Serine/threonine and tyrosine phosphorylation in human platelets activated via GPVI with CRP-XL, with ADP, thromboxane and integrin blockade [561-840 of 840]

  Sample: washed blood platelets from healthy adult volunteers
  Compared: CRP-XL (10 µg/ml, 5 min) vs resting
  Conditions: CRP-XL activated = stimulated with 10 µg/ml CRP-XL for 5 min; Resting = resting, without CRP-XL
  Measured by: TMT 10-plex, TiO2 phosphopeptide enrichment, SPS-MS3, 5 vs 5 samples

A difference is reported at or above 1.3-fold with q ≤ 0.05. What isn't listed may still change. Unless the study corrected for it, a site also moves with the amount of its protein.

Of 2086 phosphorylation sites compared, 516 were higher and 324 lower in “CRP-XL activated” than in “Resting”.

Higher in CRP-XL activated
gene	site	protein_id	description	factor	consistent_replicates
SH3KBP1	S230	Q96B97	SH3 domain-containing kinase-binding protein 1	2-fold	5/5
EIF4G1	S1231	Q04637	Eukaryotic translation initiation factor 4 gamma 1	2-fold	5/5
MAPRE2	S219	Q15555	Microtubule-associated protein RP/EB family member 2	2-fold	5/5
CRTC2	T458	Q53ET0	CREB-regulated transcription coactivator 2	2-fold	5/5
TBC1D5	T42	Q92609	TBC1 domain family member 5	2-fold	5/5
PTPN6	S10	P29350	Tyrosine-protein phosphatase non-receptor type 6	2-fold	5/5
ARHGEF12	S1288	Q9NZN5	Rho guanine nucleotide exchange factor 12	2-fold	5/5
AKAP10	S189	O43572	A-kinase anchor protein 10, mitochondrial	2-fold	5/5
VPS26B	S302	Q4G0F5	Vacuolar protein sorting-associated protein 26B	2-fold	5/5
PACS1	T429	Q6VY07	Phosphofurin acidic cluster sorting protein 1	2-fold	5/5
WASHC2A	T662	Q641Q2	WASH complex subunit 2A	2-fold	5/5
ZZEF1	S1463	O43149	Zinc finger ZZ-type and EF-hand domain-containing protein 1	2-fold	5/5
BIN2	T270	Q9UBW5	Bridging integrator 2	2-fold	5/5
ATG9A	S14	Q7Z3C6	Autophagy-related protein 9A	2-fold	5/5
MBP	S141	P02686	Myelin basic protein	2-fold	5/5
PECAM1	S729	P16284	Platelet endothelial cell adhesion molecule	2-fold	5/5
SLC2A3	S485	P11169	Solute carrier family 2, facilitated glucose transporter member 3	2-fold	5/5
VASP	S239	P50552	Vasodilator-stimulated phosphoprotein	2-fold	5/5
RTN1	S166	Q16799	Reticulon-1	1.9-fold	5/5
ARK2N	S145	Q96B23	Protein ARK2N	1.9-fold	5/5
PANK2	S189	Q9BZ23	Pantothenate kinase 2, mitochondrial	1.9-fold	5/5
HPS4	S355	Q9NQG7	BLOC-3 complex member HPS4	1.9-fold	5/5
MAVS	S222	Q7Z434	Mitochondrial antiviral-signaling protein	1.9-fold	5/5
BIN2	T367	Q9UBW5	Bridging integrator 2	1.9-fold	5/5
MINDY2	S94	Q8NBR6	Ubiquitin carboxyl-terminal hydrolase MINDY-2	1.9-fold	5/5
FLNA	T2336	P21333	Filamin-A	1.9-fold	5/5
AGAP2	S648	Q99490	Arf-GAP with GTPase, ANK repeat and PH domain-containing protein 2	1.9-fold	5/5
PARD3	S827	Q8TEW0	Partitioning defective 3 homolog	1.9-fold	5/5
CDK17	S180	Q00537	Cyclin-dependent kinase 17	1.9-fold	5/5
GYS1	S698	P13807	Glycogen [starch] synthase, muscle	1.9-fold	5/5
AKT1S1	S183	Q96B36	Proline-rich AKT1 substrate 1	1.9-fold	4/5
SLMAP	S452	Q14BN4	Sarcolemmal membrane-associated protein	1.9-fold	5/5
ARHGEF25	S477	Q86VW2	Rho guanine nucleotide exchange factor 25	1.9-fold	5/5
MAP4K5	S400	Q9Y4K4	Mitogen-activated protein kinase kinase kinase kinase 5	1.9-fold	5/5
DOCK5	S1802	Q9H7D0	Dedicator of cytokinesis protein 5	1.9-fold	5/5
CAVIN2	S27	O95810	Caveolae-associated protein 2	1.9-fold	5/5
MON2	S1214	Q7Z3U7	Protein MON2 homolog	1.9-fold	5/5
TCEA1	T58	P23193	Transcription elongation factor A protein 1	1.9-fold	5/5
GSK3A	T19	P49840	Glycogen synthase kinase-3 alpha	1.9-fold	5/5
SNX3	Y71	O60493	Sorting nexin-3	1.9-fold	5/5
UBXN1	S199	Q04323	UBX domain-containing protein 1	1.9-fold	5/5
MAP1A	S2022	P78559	Microtubule-associated protein 1A	1.9-fold	5/5
ATG16L1	S269	Q676U5	Autophagy-related protein 16-1	1.9-fold	5/5
ARFGAP2	S432	Q8N6H7	ADP-ribosylation factor GTPase-activating protein 2	1.9-fold	5/5
TGFB1I1	S137	O43294	Transforming growth factor beta-1-induced transcript 1 protein	1.9-fold	5/5
ADD3	S650	Q9UEY8	Gamma-adducin	1.9-fold	5/5
LIMA1	S741	Q9UHB6	LIM domain and actin-binding protein 1	1.9-fold	5/5
CTTN	S418	Q14247	Src substrate cortactin	1.9-fold	5/5
FLNA	S968	P21333	Filamin-A	1.8-fold	5/5
PCBP1	S264	Q15365	Poly(rC)-binding protein 1	1.8-fold	5/5
FERMT3	T482	Q86UX7	Fermitin family homolog 3	1.8-fold	4/5
EIF4EBP1	T37	Q13541	Eukaryotic translation initiation factor 4E-binding protein 1	1.8-fold	5/5
WDR44	S262	Q5JSH3	WD repeat-containing protein 44	1.8-fold	4/5
EML3	S889	Q32P44	Echinoderm microtubule-associated protein-like 3	1.8-fold	5/5
TAGLN2	S185	P37802	Transgelin-2	1.8-fold	5/5
ITSN1	S313	Q15811	Intersectin-1	1.8-fold	4/5
TLN1	S455	Q9Y490	Talin-1	1.8-fold	5/5
STON2	S346	Q8WXE9	Stonin-2	1.8-fold	5/5
SMIM1	S27	B2RUZ4	Small integral membrane protein 1	1.8-fold	5/5
PPP6R1	S759	Q9UPN7	Serine/threonine-protein phosphatase 6 regulatory subunit 1	1.8-fold	5/5
SLAIN2	S88	Q9P270	SLAIN motif-containing protein 2	1.8-fold	5/5
IRF3	S175	Q14653	Interferon regulatory factor 3	1.8-fold	5/5
RAPGEF2	S1176	Q9Y4G8	Rap guanine nucleotide exchange factor 2	1.8-fold	5/5
ATL1	S10	Q8WXF7	Atlastin-1	1.8-fold	5/5
FRMD4B	S628	Q9Y2L6	FERM domain-containing protein 4B	1.8-fold	5/5
EXOC3L4	S80	Q17RC7	Exocyst complex component 3-like protein 4	1.8-fold	5/5
SHROOM4	S378	Q9ULL8	Protein Shroom4	1.8-fold	5/5
MTSS1	S272	O43312	Protein MTSS 1	1.8-fold	5/5
AKAP13	S2728	Q12802	A-kinase anchor protein 13	1.8-fold	5/5
ARHGAP6	T821	O43182	Rho GTPase-activating protein 6	1.8-fold	5/5
RAB11A	S42	P62491	Ras-related protein Rab-11A	1.8-fold	5/5
SNX3	S72	O60493	Sorting nexin-3	1.8-fold	5/5
PFKFB3	S461	Q16875	6-phosphofructo-2-kinase/fructose-2,6-bisphosphatase 3	1.8-fold	5/5
VAMP2	S80	P63027	Vesicle-associated membrane protein 2	1.8-fold	5/5
NBEAL2	S759	Q6ZNJ1	Neurobeachin-like protein 2	1.8-fold	5/5
ARHGAP1	S49	Q07960	Rho GTPase-activating protein 1	1.8-fold	5/5
CDC42EP3	S89	Q9UKI2	Cdc42 effector protein 3	1.8-fold	5/5
RHBDF2	S313	Q6PJF5	Inactive rhomboid protein 2	1.8-fold	5/5
CCDC9	S521	Q9Y3X0	Coiled-coil domain-containing protein 9	1.8-fold	5/5
NF2	S518	P35240	Merlin	1.8-fold	5/5
NBEAL2	T1867	Q6ZNJ1	Neurobeachin-like protein 2	1.8-fold	5/5
AP2M1	T156	Q96CW1	AP-2 complex subunit mu	1.7-fold	5/5
DMTN	S11	Q08495	Dematin	1.7-fold	5/5
R3HDM1	S973	Q15032	R3H domain-containing protein 1	1.7-fold	5/5
SAMD14	S288	Q8IZD0	Sterile alpha motif domain-containing protein 14	1.7-fold	5/5
TEC	S523	P42680	Tyrosine-protein kinase Tec	1.7-fold	5/5
NCK1	S85	P16333	SH2/SH3 adapter protein NCK1	1.7-fold	5/5
PLEK	S117	P08567	Pleckstrin	1.7-fold	5/5
DAB2	S326	P98082	Disabled homolog 2	1.7-fold	5/5
KIDINS220	S1555	Q9ULH0	Kinase D-interacting substrate of 220 kDa	1.7-fold	5/5
TMEM63B	S111	Q5T3F8	Mechanosensitive cation channel TMEM63B	1.7-fold	5/5
ZFAND2B	S183	Q8WV99	AN1-type zinc finger protein 2B	1.7-fold	5/5
DOCK2	S1706	Q92608	Dedicator of cytokinesis protein 2	1.7-fold	5/5
NUFIP2	S652	Q7Z417	FMR1-interacting protein NUFIP2	1.7-fold	5/5
ARHGEF6	S684	Q15052	Rho guanine nucleotide exchange factor 6	1.7-fold	5/5
GAB3	S344	Q8WWW8	GRB2-associated-binding protein 3	1.7-fold	5/5
TEC	Y519	P42680	Tyrosine-protein kinase Tec	1.7-fold	5/5
ABLIM1	S452	O14639	Actin-binding LIM protein 1	1.7-fold	5/5
SPN	S355	P16150	Leukosialin	1.7-fold	5/5
DMTN	S105	Q08495	Dematin	1.7-fold	5/5
SNAP23	S161	O00161	Synaptosomal-associated protein 23	1.7-fold	5/5
PTPN12	S449	Q05209	Tyrosine-protein phosphatase non-receptor type 12	1.7-fold	5/5
LY6G6F	Y281	Q5SQ64	Lymphocyte antigen 6 complex locus protein G6f	1.7-fold	5/5
CARMIL1	S1094	Q5VZK9	F-actin-uncapping protein LRRC16A	1.7-fold	5/5
TEX2	S295	Q8IWB9	Testis-expressed protein 2	1.7-fold	5/5
CARMIL1	S1331	Q5VZK9	F-actin-uncapping protein LRRC16A	1.7-fold	5/5
PTAFR	T321	P25105	Platelet-activating factor receptor	1.7-fold	5/5
GIT1	S592	Q9Y2X7	ARF GTPase-activating protein GIT1	1.7-fold	4/5
C16orf54	S194	Q6UWD8	Transmembrane protein C16orf54	1.7-fold	5/5
ARHGAP1	S51	Q07960	Rho GTPase-activating protein 1	1.7-fold	5/5
PDLIM7	S109	Q9NR12	PDZ and LIM domain protein 7	1.7-fold	5/5
MAP4K2	S170	Q12851	Mitogen-activated protein kinase kinase kinase kinase 2	1.7-fold	5/5
ATP8B2	S1193	P98198	Phospholipid-transporting ATPase ID	1.7-fold	5/5
STK3	S15	Q13188	Serine/threonine-protein kinase 3	1.7-fold	4/5
RFTN1	S238	Q14699	Raftlin	1.6-fold	4/5
RAD23B	S160	P54727	UV excision repair protein RAD23 homolog B	1.6-fold	5/5
PLCB2	S958	Q00722	1-phosphatidylinositol 4,5-bisphosphate phosphodiesterase beta-2	1.6-fold	5/5
MAP1A	S2018	P78559	Microtubule-associated protein 1A	1.6-fold	5/5
ZYX	S308	Q15942	Zyxin	1.6-fold	5/5
MPP1	S110	Q00013	55 kDa erythrocyte membrane protein	1.6-fold	5/5
UTRN	S2223	P46939	Utrophin	1.6-fold	5/5
NF1	S2543	P21359	Neurofibromin	1.6-fold	5/5
GOLGA3	S272	Q08378	Golgin subfamily A member 3	1.6-fold	5/5
TMEM230	Y29	Q96A57	Transmembrane protein 230	1.6-fold	5/5
EML3	S197	Q32P44	Echinoderm microtubule-associated protein-like 3	1.6-fold	5/5
TAB3	S506	Q8N5C8	TGF-beta-activated kinase 1 and MAP3K7-binding protein 3	1.6-fold	5/5
KIDINS220	S918	Q9ULH0	Kinase D-interacting substrate of 220 kDa	1.6-fold	5/5
CARMIL1	S968	Q5VZK9	F-actin-uncapping protein LRRC16A	1.6-fold	5/5
RALGAPA1	S775	Q6GYQ0	Ral GTPase-activating protein subunit alpha-1	1.6-fold	4/5
ESAM	S388	Q96AP7	Endothelial cell-selective adhesion molecule	1.6-fold	5/5
CAVIN2	S398	O95810	Caveolae-associated protein 2	1.6-fold	5/5
ARHGAP6	S568	O43182	Rho GTPase-activating protein 6	1.6-fold	5/5
DNM1L	S616	O00429	Dynamin-1-like protein	1.6-fold	4/5
P2RX1	S388	P51575	P2X purinoceptor 1	1.6-fold	5/5
USP15	S229	Q9Y4E8	Ubiquitin carboxyl-terminal hydrolase 15	1.6-fold	5/5
EHD3	S456	Q9NZN3	EH domain-containing protein 3	1.6-fold	5/5
C2CD5	S643	Q86YS7	C2 domain-containing protein 5	1.6-fold	5/5
AFAP1L2	S484	Q8N4X5	Actin filament-associated protein 1-like 2	1.6-fold	5/5
CYFIP1	S583	Q7L576	Cytoplasmic FMR1-interacting protein 1	1.6-fold	5/5
PDLIM1	S90	O00151	PDZ and LIM domain protein 1	1.6-fold	5/5
ARHGAP6	S777	O43182	Rho GTPase-activating protein 6	1.6-fold	5/5
ABLIM1	S587	O14639	Actin-binding LIM protein 1	1.6-fold	5/5
NF1	S2523	P21359	Neurofibromin	1.6-fold	5/5
PLXNB3	S1628	Q9ULL4	Plexin-B3	1.5-fold	5/5
MYCT1	T219	Q8N699	Myc target protein 1	1.5-fold	5/5
ACLY	S481	P53396	ATP-citrate synthase	1.5-fold	5/5
SNX5	S22	Q9Y5X3	Sorting nexin-5	1.5-fold	5/5
IRS2	S560	Q9Y4H2	Insulin receptor substrate 2	1.5-fold	5/5
MAP4K2	S385	Q12851	Mitogen-activated protein kinase kinase kinase kinase 2	1.5-fold	5/5
NUMB	S438	P49757	Protein numb homolog	1.5-fold	5/5
FYB1	S46	O15117	FYN-binding protein 1	1.5-fold	5/5
MYADM	S22	Q96S97	Myeloid-associated differentiation marker	1.5-fold	5/5
HDAC6	S16	Q9UBN7	Protein deacetylase HDAC6	1.5-fold	5/5
TNIK	S764	Q9UKE5	TRAF2 and NCK-interacting protein kinase	1.5-fold	5/5
STON2	S358	Q8WXE9	Stonin-2	1.5-fold	5/5
FLNA	S2152	P21333	Filamin-A	1.5-fold	5/5
ENSA	S109	O43768	Alpha-endosulfine	1.5-fold	5/5
SPTBN1	S2341	Q01082	Spectrin beta chain, non-erythrocytic 1	1.5-fold	5/5
LRCH4	S524	O75427	Leucine-rich repeat and calponin homology domain-containing protein 4	1.5-fold	5/5
CASS4	S165	Q9NQ75	Cas scaffolding protein family member 4	1.5-fold	4/5
TMEM94	S797	Q12767	Transmembrane protein 94	1.5-fold	5/5
CTTN	T399	Q14247	Src substrate cortactin	1.5-fold	5/5
FLNA	S2180	P21333	Filamin-A	1.5-fold	4/5
SLA2	S10	Q9H6Q3	Src-like-adapter 2	1.5-fold	5/5
MAP4K2	S380	Q12851	Mitogen-activated protein kinase kinase kinase kinase 2	1.5-fold	5/5
HCLS1	T308	P14317	Hematopoietic lineage cell-specific protein	1.5-fold	5/5
WASHC2A	S728	Q641Q2	WASH complex subunit 2A	1.5-fold	5/5
GSDMD	S252	P57764	Gasdermin-D	1.5-fold	4/5
SPECC1L	S832	Q69YQ0	Cytospin-A	1.5-fold	5/5
ZNF185	S465	O15231	Zinc finger protein 185	1.5-fold	5/5
TAB2	S524	Q9NYJ8	TGF-beta-activated kinase 1 and MAP3K7-binding protein 2	1.5-fold	5/5
LRRC47	S520	Q8N1G4	Leucine-rich repeat-containing protein 47	1.5-fold	4/5
PIK3R4	S853	Q99570	Phosphoinositide 3-kinase regulatory subunit 4	1.5-fold	5/5
MAP4K5	S335	Q9Y4K4	Mitogen-activated protein kinase kinase kinase kinase 5	1.5-fold	5/5
LUZP1	S575	Q86V48	Leucine zipper protein 1	1.5-fold	5/5
RPTOR	S863	Q8N122	Regulatory-associated protein of mTOR	1.5-fold	5/5
DOCK10	S1257	Q96BY6	Dedicator of cytokinesis protein 10	1.5-fold	4/5
KIAA0513	S279	O60268	Uncharacterized protein KIAA0513	1.5-fold	5/5
CDK17	S137	Q00537	Cyclin-dependent kinase 17	1.5-fold	5/5
CALD1	S131	Q05682	Caldesmon	1.5-fold	5/5
DYNC1LI1	S207	Q9Y6G9	Cytoplasmic dynein 1 light intermediate chain 1	1.4-fold	5/5
SLC30A6	S382	Q6NXT4	Zinc transporter 6	1.4-fold	5/5
RAB13	T72	P51153	Ras-related protein Rab-13	1.4-fold	5/5
DBNL	S275	Q9UJU6	Drebrin-like protein	1.4-fold	5/5
RNF31	S466	Q96EP0	E3 ubiquitin-protein ligase RNF31	1.4-fold	5/5
LIMA1	S362	Q9UHB6	LIM domain and actin-binding protein 1	1.4-fold	5/5
DMTN	S333	Q08495	Dematin	1.4-fold	5/5
BORCS6	T196	Q96GS4	BLOC-1-related complex subunit 6	1.4-fold	5/5
DAAM1	T675	Q9Y4D1	Disheveled-associated activator of morphogenesis 1	1.4-fold	4/5
RASGRP2	S587	Q7LDG7	RAS guanyl-releasing protein 2	1.4-fold	5/5
EPS15	S796	P42566	Epidermal growth factor receptor substrate 15	1.4-fold	5/5
LY6G6F	S270	Q5SQ64	Lymphocyte antigen 6 complex locus protein G6f	1.4-fold	5/5
PIP4P1	S162	Q86T03	Type 1 phosphatidylinositol 4,5-bisphosphate 4-phosphatase	1.4-fold	5/5
TMEM94	S798	Q12767	Transmembrane protein 94	1.4-fold	5/5
STOM	S10	P27105	Stomatin	1.4-fold	5/5
DOCK10	T1228	Q96BY6	Dedicator of cytokinesis protein 10	1.4-fold	5/5
SIPA1	S837	Q96FS4	Signal-induced proliferation-associated protein 1	1.4-fold	4/5
TLN1	T190	Q9Y490	Talin-1	1.4-fold	4/5
MYLK	S1779	Q15746	Myosin light chain kinase, smooth muscle	1.4-fold	5/5
PANK2	S168	Q9BZ23	Pantothenate kinase 2, mitochondrial	1.4-fold	5/5
LRBA	S1084	P50851	Lipopolysaccharide-responsive and beige-like anchor protein	1.4-fold	5/5
DOCK10	T196	Q96BY6	Dedicator of cytokinesis protein 10	1.4-fold	5/5
WASHC2C	S550	Q9Y4E1	WASH complex subunit 2C	1.4-fold	5/5
BIN2	S375	Q9UBW5	Bridging integrator 2	1.4-fold	5/5
FKBP15	S356	Q5T1M5	FK506-binding protein 15	1.4-fold	5/5
FYB1	S734	O15117	FYN-binding protein 1	1.4-fold	5/5
NBEAL2	S2739	Q6ZNJ1	Neurobeachin-like protein 2	1.4-fold	5/5
NMT1	S47	P30419	Glycylpeptide N-tetradecanoyltransferase 1	1.4-fold	5/5
SARG	S508	Q9BW04	Specifically androgen-regulated gene protein	1.4-fold	5/5
EHBP1	S426	Q8NDI1	EH domain-binding protein 1	1.4-fold	5/5
SCARF1	S589	Q14162	Scavenger receptor class F member 1	1.4-fold	5/5
ITGB3	T767	P05106	Integrin beta-3	1.4-fold	5/5
MAP2K4	S394	P45985	Dual specificity mitogen-activated protein kinase kinase 4	1.4-fold	5/5
RIPOR3	S384	Q96MK2	RIPOR family member 3	1.4-fold	5/5
TEX2	S748	Q8IWB9	Testis-expressed protein 2	1.4-fold	5/5
KSR1	S197	Q8IVT5	Kinase suppressor of Ras 1	1.4-fold	5/5
SH3PXD2A	S818	Q5TCZ1	SH3 and PX domain-containing protein 2A	1.4-fold	5/5
ENO1	S272	P06733	Alpha-enolase	1.4-fold	5/5
PACS2	S349	Q86VP3	Phosphofurin acidic cluster sorting protein 2	1.4-fold	5/5
TMEM230	S24	Q96A57	Transmembrane protein 230	1.3-fold	5/5
JAM3	S281	Q9BX67	Junctional adhesion molecule C	1.3-fold	5/5
ZYX	S142	Q15942	Zyxin	1.3-fold	5/5
ATP8A1	S1126	Q9Y2Q0	Phospholipid-transporting ATPase IA	1.3-fold	5/5
SLC25A46	T35	Q96AG3	Mitochondrial outer membrane protein SLC25A46	1.3-fold	5/5
FRYL	S2272	O94915	Protein furry homolog-like	1.3-fold	5/5
TMEM163	S12	Q8TC26	Transmembrane protein 163	1.3-fold	5/5
GRAP2	T262	O75791	GRB2-related adapter protein 2	1.3-fold	5/5
WNK1	S2372	Q9H4A3	Serine/threonine-protein kinase WNK1	1.3-fold	5/5
MYCT1	S155	Q8N699	Myc target protein 1	1.3-fold	5/5
CRTC2	S613	Q53ET0	CREB-regulated transcription coactivator 2	1.3-fold	5/5
MAVS	S152	Q7Z434	Mitochondrial antiviral-signaling protein	1.3-fold	5/5
SLX4	S1469	Q8IY92	Structure-specific endonuclease subunit SLX4	1.3-fold	5/5
KALRN	S1750	O60229	Kalirin	1.3-fold	5/5
ARHGEF12	S190	Q9NZN5	Rho guanine nucleotide exchange factor 12	1.3-fold	5/5
MYO9B	S1331	Q13459	Unconventional myosin-IXb	1.3-fold	5/5
UBE2J1	S266	Q9Y385	Ubiquitin-conjugating enzyme E2 J1	1.3-fold	5/5

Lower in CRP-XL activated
symbol	residue	accession	description	factor	consistent_replicates
KALRN	S1799	O60229	Kalirin	1.3-fold	5/5
VPS51	T665	Q9UID3	Vacuolar protein sorting-associated protein 51 homolog	1.3-fold	4/5
RAB11A	S115	P62491	Ras-related protein Rab-11A	1.3-fold	5/5
TJAP1	T422	Q5JTD0	Tight junction-associated protein 1	1.3-fold	5/5
FAM177A1	S70	Q8N128	Protein FAM177A1	1.3-fold	5/5
RPS6KC1	S209	Q96S38	Ribosomal protein S6 kinase delta-1	1.3-fold	5/5
IRS2	S391	Q9Y4H2	Insulin receptor substrate 2	1.3-fold	5/5
PKP2	S251	Q99959	Plakophilin-2	1.3-fold	5/5
RABL6	S470	Q3YEC7	Rab-like protein 6	1.3-fold	5/5
GRIN2A	T300	Q12879	Glutamate receptor ionotropic, NMDA 2A	1.3-fold	4/5
PPBP	S55	P02775	Platelet basic protein	1.3-fold	5/5
MYO18A	S2014	Q92614	Unconventional myosin-XVIIIa	1.3-fold	5/5
ARHGAP12	T231	Q8IWW6	Rho GTPase-activating protein 12	1.3-fold	5/5
RETREG2	S283	Q8NC44	Reticulophagy regulator 2	1.3-fold	5/5
HDGF	S165	P51858	Hepatoma-derived growth factor	1.3-fold	5/5
RPS6KC1	S423	Q96S38	Ribosomal protein S6 kinase delta-1	1.3-fold	5/5
FGA	S299	P02671	Fibrinogen alpha chain	1.3-fold	5/5
SPAG9	S364	O60271	C-Jun-amino-terminal kinase-interacting protein 4	1.3-fold	5/5
SPAG9	S728	O60271	C-Jun-amino-terminal kinase-interacting protein 4	1.3-fold	5/5
RAPGEF2	T1119	Q9Y4G8	Rap guanine nucleotide exchange factor 2	1.3-fold	4/5
SLC39A3	S131	Q9BRY0	Zinc transporter ZIP3	1.3-fold	5/5
OSBPL3	S303	Q9H4L5	Oxysterol-binding protein-related protein 3	1.3-fold	5/5
RAP1GAP2	S7	Q684P5	Rap1 GTPase-activating protein 2	1.3-fold	5/5
DUSP28	S13	Q4G0W2	Dual specificity phosphatase 28	1.3-fold	5/5
DENND2C	S190	Q68D51	DENN domain-containing protein 2C	1.3-fold	5/5
FNBP1L	S295	Q5T0N5	Formin-binding protein 1-like	1.3-fold	5/5
REPS1	S104	Q96D71	RalBP1-associated Eps domain-containing protein 1	1.3-fold	4/5
FLNA	S2327	P21333	Filamin-A	1.3-fold	5/5
DBN1	S142	Q16643	Drebrin	1.3-fold	5/5
FBXL20	T417	Q96IG2	F-box/LRR-repeat protein 20	1.3-fold	5/5
MAP1S	T638	Q66K74	Microtubule-associated protein 1S	1.3-fold	5/5
TMX1	S247	Q9H3N1	Thioredoxin-related transmembrane protein 1	1.3-fold	4/5
WDR44	T163	Q5JSH3	WD repeat-containing protein 44	1.3-fold	4/5
SAV1	S136	Q9H4B6	Protein salvador homolog 1	1.3-fold	4/5
NF1	T2565	P21359	Neurofibromin	1.3-fold	5/5
PRKCQ	S695	Q04759	Protein kinase C theta type	1.3-fold	5/5
NEXN	S160	Q0ZGT2	Nexilin	1.3-fold	5/5
USP47	S933	Q96K76	Ubiquitin carboxyl-terminal hydrolase 47	1.3-fold	4/5
AAGAB	S310	Q6PD74	Alpha- and gamma-adaptin-binding protein p34	1.3-fold	5/5
na	S93	Q6ZSR9	Uncharacterized protein FLJ45252	1.3-fold	5/5
CANX	T562	P27824	Calnexin	1.3-fold	5/5
INPP5D	S971	Q92835	Phosphatidylinositol 3,4,5-trisphosphate 5-phosphatase 1	1.3-fold	5/5
ITIH2	S60	P19823	Inter-alpha-trypsin inhibitor heavy chain H2	1.3-fold	5/5
ZZEF1	S240	O43149	Zinc finger ZZ-type and EF-hand domain-containing protein 1	1.3-fold	5/5